**APZ42_011331 (LA-related protein 1), Daphnia magna**

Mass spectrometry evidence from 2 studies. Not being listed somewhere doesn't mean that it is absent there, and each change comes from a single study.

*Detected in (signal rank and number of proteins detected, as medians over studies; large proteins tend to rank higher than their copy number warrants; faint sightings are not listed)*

  gut — #1800 of 5000 (1 study)
  whole organism — #1400 of 2300 (1 study)
  whole body — #2400 of 4400 (1 study)